wdr91.L (WD repeat-containing protein 91), Xenopus laevis

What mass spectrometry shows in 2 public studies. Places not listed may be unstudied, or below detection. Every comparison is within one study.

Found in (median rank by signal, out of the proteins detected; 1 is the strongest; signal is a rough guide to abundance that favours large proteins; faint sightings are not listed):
  oocytes [no. 2500 of 5100 (1 study)]

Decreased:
  Xenopus laevis A6-MCI kidney epithelial cells (inducible Multicilin) | dexamethasone (48 h) vs not induced | 1.5× (n=3)
  Xenopus laevis A6-MCI kidney epithelial cells (inducible Multicilin) | dexamethasone (72 h) vs not induced | 1.6× (n=3)

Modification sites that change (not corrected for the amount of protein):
  S277 phosphorylation (A0A8J1MK80): progesterone-matured Xenopus laevis oocytes injected with HA-TRIM21 mRNA | Gwl depletion vs control antibody, at germinal vesicle breakdown | 5.5× lower (n=5)
  S277 phosphorylation (A0A8J1MK80): progesterone-matured Xenopus laevis oocytes injected with HA-TRIM21 mRNA | Gwl depletion vs control antibody, 4 h after germinal vesicle breakdown | 10× lower (n=5)
  S281 phosphorylation (A0A8J1MK80): progesterone-matured Xenopus laevis oocytes injected with HA-TRIM21 mRNA | Gwl depletion vs control antibody, 4 h after germinal vesicle breakdown | 8.1× lower (n=5)
  S318 phosphorylation (A0A8J1MK80): progesterone-matured Xenopus laevis oocytes injected with HA-TRIM21 mRNA | Gwl depletion vs control antibody, at germinal vesicle breakdown | 18× lower (n=5)
  S318 phosphorylation (A0A8J1MK80): progesterone-matured Xenopus laevis oocytes injected with HA-TRIM21 mRNA | Gwl depletion vs control antibody, 4 h after germinal vesicle breakdown | 5.6× lower (n=5)
  S319 phosphorylation (A0A8J1MK80): progesterone-matured Xenopus laevis oocytes injected with HA-TRIM21 mRNA | Gwl depletion vs control antibody, at germinal vesicle breakdown | 18× lower (n=5)
  S319 phosphorylation (A0A8J1MK80): progesterone-matured Xenopus laevis oocytes injected with HA-TRIM21 mRNA | Gwl depletion vs control antibody, 4 h after germinal vesicle breakdown | 11× lower (n=5)